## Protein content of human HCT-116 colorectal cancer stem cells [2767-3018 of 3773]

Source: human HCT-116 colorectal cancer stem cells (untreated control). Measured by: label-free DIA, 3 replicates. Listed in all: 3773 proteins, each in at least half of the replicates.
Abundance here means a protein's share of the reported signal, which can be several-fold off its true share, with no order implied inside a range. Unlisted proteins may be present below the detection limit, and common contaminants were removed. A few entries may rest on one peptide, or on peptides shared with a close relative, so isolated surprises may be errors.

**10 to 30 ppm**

| Gene | Name |
| --- | --- |
| AARS2 | Alanine--tRNA ligase, mitochondrial |
| AASDHPPT | L-aminoadipate-semialdehyde dehydrogenase-phosphopantetheinyl transferase |
| ABCC1 | Multidrug resistance-associated protein 1 |
| ACADS | Short-chain specific acyl-CoA dehydrogenase, mitochondrial |
| AFF1 | AF4/FMR2 family member 1 |
| ANKS1B | Ankyrin repeat and sterile alpha motif domain-containing protein 1B |
| ANKZF1 | tRNA endonuclease ANKZF1 |
| APBA1 | Amyloid-beta A4 precursor protein-binding family A member 1 |
| APPL1 | DCC-interacting protein 13-alpha |
| ARHGAP12 | Rho GTPase-activating protein 12 |
| ARHGAP29 | Rho GTPase-activating protein 29 |
| ARID1A | AT-rich interactive domain-containing protein 1A |
| ARL2BP | ADP-ribosylation factor-like protein 2-binding protein |
| ARRB2 | Beta-arrestin-2 |
| ASH2L | Set1/Ash2 histone methyltransferase complex subunit ASH2 |
| ASPSCR1 | Tether containing UBX domain for GLUT4 |
| ASRGL1 | Isoaspartyl peptidase/L-asparaginase |
| ATAD2 | ATPase family AAA domain-containing protein 2 |
| ATP2B4 | Plasma membrane calcium-transporting ATPase 4 |
| ATP2C1 | Calcium-transporting ATPase type 2C member 1 |
| ATP5PF | ATP synthase peripheral stalk subunit F6, mitochondrial |
| ATRX | Transcriptional regulator ATRX |
| BABAM1 | BRISC and BRCA1-A complex member 1 |
| BABAM2 | BRISC and BRCA1-A complex member 2 |
| BAIAP2L1 | BAR/IMD domain-containing adapter protein 2-like 1 |
| BAIAP3 | BAI1-associated protein 3 |
| BLOC1S3 | Biogenesis of lysosome-related organelles complex 1 subunit 3 |
| BNIP1 | Vesicle transport protein SEC20 |
| C11orf54 | Ester hydrolase C11orf54 |
| CARMIL2 | Capping protein, Arp2/3 and myosin-I linker protein 2 |
| CARS2 | Probable cysteine--tRNA ligase, mitochondrial |
| CASP7 | Caspase-7 |
| CCDC47 | PAT complex subunit CCDC47 |
| CCDC51 | Mitochondrial potassium channel |
| CCNT1 | Cyclin-T1 |
| CD209 | CD209 antigen |
| CDC40 | Pre-mRNA-processing factor 17 |
| CDK5 | Cyclin-dependent kinase 5 |
| CDK7 | Cyclin-dependent kinase 7 |
| CEP170 | Centrosomal protein of 170 kDa |
| CIAO2A | Cytosolic iron-sulfur assembly component 2A |
| CLDN3 | Claudin-3 |
| CLIP2 | CAP-Gly domain-containing linker protein 2 |
| CNTNAP1 | Contactin-associated protein 1 |
| COA3 | Cytochrome c oxidase assembly factor 3 homolog, mitochondrial |
| COG2 | Conserved oligomeric Golgi complex subunit 2 |
| COIL | Coilin |
| COQ3 | Ubiquinone biosynthesis O-methyltransferase, mitochondrial |
| COX17 | Cytochrome c oxidase copper chaperone |
| CPNE7 | Copine-7 |
| CRLF3 | Cytokine receptor-like factor 3 |
| CSNK1E | Casein kinase I isoform epsilon |
| CTH | Cystathionine gamma-lyase |
| CWC15 | Spliceosome-associated protein CWC15 homolog |
| DCP1B | mRNA-decapping enzyme 1B |
| DDX50 | ATP-dependent RNA helicase DDX50 |
| DHODH | Dihydroorotate dehydrogenase (quinone), mitochondrial |
| DIP2B | Disco-interacting protein 2 homolog B |
| DNAH5 | Dynein axonemal heavy chain 5 |
| DNAJC10 | DnaJ homolog subfamily C member 10 |
| DNAJC8 | DnaJ homolog subfamily C member 8 |
| DOCK7 | Dedicator of cytokinesis protein 7 |
| DPH2 | 2-(3-amino-3-carboxypropyl)histidine synthase subunit 2 |
| DPY30 | Protein dpy-30 homolog |
| DUSP12 | Dual specificity protein phosphatase 12 |
| DUSP4 | Dual specificity protein phosphatase 4 |
| ECHDC1 | Ethylmalonyl-CoA decarboxylase |
| EDC3 | Enhancer of mRNA-decapping protein 3 |
| EML3 | Echinoderm microtubule-associated protein-like 3 |
| EPPK1 | Epiplakin |
| EPS15 | Epidermal growth factor receptor substrate 15 |
| EPS15L1 | Epidermal growth factor receptor substrate 15-like 1 |
| ERAL1 | GTPase Era, mitochondrial |
| FAM120B | Constitutive coactivator of peroxisome proliferator-activated receptor gamma |
| FANCI | Fanconi anemia group I protein |
| GABPB1/GABPB2 | GA-binding protein subunit beta-1 |
| GATAD2A | Transcriptional repressor p66-alpha |
| GLMN | Glomulin |
| GLS | Glutaminase kidney isoform, mitochondrial |
| GOLGA2 | Golgin subfamily A member 2 |
| GOLGA3 | Golgin subfamily A member 3 |
| GOLGA5 | Golgin subfamily A member 5 |
| GOLPH3 | Golgi phosphoprotein 3 |
| GPAT3 | Glycerol-3-phosphate acyltransferase 3 |
| HCCS | Holocytochrome c-type synthase |
| HDAC2 | Histone deacetylase 2 |
| HDHD3 | Haloacid dehalogenase-like hydrolase domain-containing protein 3 |
| HNRNPLL | Heterogeneous nuclear ribonucleoprotein L-like |
| HSPA12A | Heat shock 70 kDa protein 12A |
| HSPA13 | Heat shock 70 kDa protein 13 |
| HSPG2 | Basement membrane-specific heparan sulfate proteoglycan core protein |
| HTATIP2 | Protein HTATIP2 |
| IER3IP1 | Immediate early response 3-interacting protein 1 |
| IGFBP6 | Insulin-like growth factor-binding protein 6 |
| IKBIP | Inhibitor of nuclear factor kappa-B kinase-interacting protein |
| ILVBL | 2-hydroxyacyl-CoA lyase 2 |
| INTS2 | Integrator complex subunit 2 |
| INTS7 | Integrator complex subunit 7 |
| IRF2BP1 | Interferon regulatory factor 2-binding protein 1 |
| IRF2BP2 | Interferon regulatory factor 2-binding protein 2 |
| ITM2C | Integral membrane protein 2C |
| KIAA1143 | Uncharacterized protein KIAA1143 |
| KPNA7 | Importin subunit alpha-8 |
| L2HGDH | L-2-hydroxyglutarate dehydrogenase, mitochondrial |
| LACTB2 | Endoribonuclease LACTB2 |
| LAGE3 | EKC/KEOPS complex subunit LAGE3 |
| LLPH | Protein LLP homolog |
| LPCAT1 | Lysophosphatidylcholine acyltransferase 1 |
| LUC7L | Putative RNA-binding protein Luc7-like 1 |
| LYRM7 | Complex III assembly factor LYRM7 |
| LZTFL1 | Leucine zipper transcription factor-like protein 1 |
| MAFF | Transcription factor MafF |
| MAP2K4 | Dual specificity mitogen-activated protein kinase kinase 4 |
| MAP4K2 | Mitogen-activated protein kinase kinase kinase kinase 2 |
| MAP7D1 | MAP7 domain-containing protein 1 |
| MBD3 | Methyl-CpG-binding domain protein 3 |
| METTL26 | Methyltransferase-like 26 |
| MIA3 | Transport and Golgi organization protein 1 homolog |
| MORC3 | MORC family CW-type zinc finger protein 3 |
| MPI | Mannose-6-phosphate isomerase |
| MRM1 | rRNA methyltransferase 1, mitochondrial |
| MRPL15 | Large ribosomal subunit protein uL15m |
| MRPL34 | Large ribosomal subunit protein bL34m |
| MRPL46 | Large ribosomal subunit protein mL46 |
| MRPL48 | Large ribosomal subunit protein mL48 |
| MRPL50 | Large ribosomal subunit protein mL50 |
| MRPL55 | Large ribosomal subunit protein mL55 |
| MRPS21 | Small ribosomal subunit protein bS21m |
| MSI2 | RNA-binding protein Musashi homolog 2 |
| MSTO1 | Protein misato homolog 1 |
| MT-ND3 | NADH-ubiquinone oxidoreductase chain 3 |
| MTARC2 | Mitochondrial amidoxime reducing component 2 |
| MYADM | Myeloid-associated differentiation marker |
| MYO1E | Unconventional myosin-Ie |
| NBAS | NBAS subunit of NRZ tethering complex |
| NCK1 | SH2/SH3 adapter protein NCK1 |
| NDC1 | Nucleoporin NDC1 |
| NEK7 | Serine/threonine-protein kinase Nek7 |
| NEK9 | Serine/threonine-protein kinase Nek9 |
| NFATC2IP | NFATC2-interacting protein |
| NFIC | Nuclear factor 1 C-type |
| NFS1 | Cysteine desulfurase |
| NIT1 | Deaminated glutathione amidase |
| NMI | N-myc-interactor |
| NOCT | Nocturnin |
| NOP14 | Nucleolar protein 14 |
| NOP9 | Nucleolar protein 9 |
| NSDHL | Sterol-4-alpha-carboxylate 3-dehydrogenase, decarboxylating |
| NUP62 | Nuclear pore glycoprotein p62 |
| OCLN | Occludin |
| ORMDL3 | ORM1-like protein 3 |
| OSBPL8 | Oxysterol-binding protein-related protein 8 |
| OSGEP | tRNA N6-adenosine threonylcarbamoyltransferase |
| PALD1 | Paladin |
| PARN | Poly(A)-specific ribonuclease PARN |
| PFDN5 | Prefoldin subunit 5 |
| PHF23 | PHD finger protein 23 |
| PICALM | Phosphatidylinositol-binding clathrin assembly protein |
| PIH1D1 | PIH1 domain-containing protein 1 |
| PIK3C3 | Phosphatidylinositol 3-kinase catalytic subunit type 3 |
| PITHD1 | PITH domain-containing protein 1 |
| PKN1 | Serine/threonine-protein kinase N1 |
| PKP2 | Plakophilin-2 |
| PLCG2 | 1-phosphatidylinositol 4,5-bisphosphate phosphodiesterase gamma-2 |
| PNO1 | RNA-binding protein PNO1 |
| POLRMT | DNA-directed RNA polymerase, mitochondrial |
| PPIG | Peptidyl-prolyl cis-trans isomerase G |
| PPP1R18 | Phostensin |
| PPP1R8 | Nuclear inhibitor of protein phosphatase 1 |
| PPP2R5E | Serine/threonine-protein phosphatase 2A 56 kDa regulatory subunit epsilon isoform |
| PRCC | Proline-rich protein PRCC |
| PRCP | Lysosomal Pro-X carboxypeptidase |
| PREB | Guanine nucleotide-exchange factor SEC12 |
| PRPF39 | Pre-mRNA-processing factor 39 |
| PSMD10 | 26S proteasome non-ATPase regulatory subunit 10 |
| PTPN12 | Tyrosine-protein phosphatase non-receptor type 12 |
| QPCTL | Glutaminyl-peptide cyclotransferase-like protein |
| RACGAP1 | Rac GTPase-activating protein 1 |
| RBP1 | Retinol-binding protein 1 |
| RCC1L | RCC1-like G exchanging factor-like protein |
| RCN2 | Reticulocalbin-2 |
| RDH14 | Retinol dehydrogenase 14 |
| RHOB | Rho-related GTP-binding protein RhoB |
| RIC8A | Chaperone Ric-8A |
| RIOK1 | Serine/threonine-protein kinase RIO1 |
| RNF2 | E3 ubiquitin-protein ligase RING2 |
| RNF213 | E3 ubiquitin-protein ligase RNF213 |
| RPRD2 | Regulation of nuclear pre-mRNA domain-containing protein 2 |
| S100A2 | Protein S100-A2 |
| SCAF1 | Splicing factor, arginine/serine-rich 19 |
| SCAF4 | SR-related and CTD-associated factor 4 |
| SCYL1 | N-terminal kinase-like protein |
| SELENOI | Ethanolaminephosphotransferase 1 |
| SERPINE2 | Glia-derived nexin |
| SIAE | Sialate O-acetylesterase |
| SLC7A1 | High affinity cationic amino acid transporter 1 |
| SLFN5 | Schlafen family member 5 |
| SMAD4 | Mothers against decapentaplegic homolog 4 |
| SMAP | Small acidic protein |
| SMARCAD1 | SWI/SNF-related matrix-associated actin-dependent regulator of chromatin subfamily A containing DEAD/H box 1 |
| SMARCD2 | SWI/SNF-related matrix-associated actin-dependent regulator of chromatin subfamily D member 2 |
| SNIP1 | Smad nuclear-interacting protein 1 |
| SNRPB2 | U2 small nuclear ribonucleoprotein B'' |
| SPRY4 | Protein sprouty homolog 4 |
| SPRYD7 | SPRY domain-containing protein 7 |
| ST14 | Suppressor of tumorigenicity 14 protein |
| STAM | Signal transducing adapter molecule 1 |
| STAT3 | Signal transducer and activator of transcription 3 |
| STOM | Stomatin |
| SUMF1 | Formylglycine-generating enzyme |
| TANK | TRAF family member-associated NF-kappa-B activator |
| TATDN1 | Deoxyribonuclease TATDN1 |
| TBC1D8B | TBC1 domain family member 8B |
| TBCC | Tubulin-specific chaperone C |
| THOC1 | THO complex subunit 1 |
| THOC2 | THO complex subunit 2 |
| THYN1 | Thymocyte nuclear protein 1 |
| TJP3 | Tight junction protein ZO-3 |
| TLK2 | Serine/threonine-protein kinase tousled-like 2 |
| TM9SF2 | Transmembrane 9 superfamily member 2 |
| TNPO2 | Transportin-2 |
| TP53RK | EKC/KEOPS complex subunit TP53RK |
| TPP1 | Tripeptidyl-peptidase 1 |
| TRIM65 | E3 ubiquitin-protein ligase TRIM65 |
| TSEN54 | tRNA-splicing endonuclease subunit Sen54 |
| TSFM | Elongation factor Ts, mitochondrial |
| TSPAN6 | Tetraspanin-6 |
| TTC38 | Tetratricopeptide repeat protein 38 |
| TUBG1/TUBG2 | Tubulin gamma-1 chain |
| UBA5 | Ubiquitin-like modifier-activating enzyme 5 |
| UBAC2 | Ubiquitin-associated domain-containing protein 2 |
| UBAP2 | Ubiquitin-associated protein 2 |
| UBE2D1/UBE2D4 | Ubiquitin-conjugating enzyme E2 D1 |
| UCHL3 | Ubiquitin carboxyl-terminal hydrolase isozyme L3 |
| UHRF2 | E3 ubiquitin-protein ligase UHRF2 |
| UQCRB | Cytochrome b-c1 complex subunit 7 |
| URB2 | Unhealthy ribosome biogenesis protein 2 homolog |
| USP19 | Ubiquitin carboxyl-terminal hydrolase 19 |
| USP47 | Ubiquitin carboxyl-terminal hydrolase 47 |
| VANGL1 | Vang-like protein 1 |
| VAPB | Vesicle-associated membrane protein-associated protein B/C |
| VAV2 | Guanine nucleotide exchange factor VAV2 |
| VPS37B | Vacuolar protein sorting-associated protein 37B |
| WDR6 | tRNA (34-2'-O)-methyltransferase regulator WDR6 |
| XPNPEP3 | Xaa-Pro aminopeptidase 3 |
| XRCC1 | DNA repair protein XRCC1 |
| ZC3HC1 | Zinc finger C3HC-type protein 1 |
| ZCCHC9 | Zinc finger CCHC domain-containing protein 9 |
| ZDHHC5 | Palmitoyltransferase ZDHHC5 |
| ZFP91 | E3 ubiquitin-protein ligase ZFP91 |
| ZNF428 | Zinc finger protein 428 |
| ZNF512 | Zinc finger protein 512 |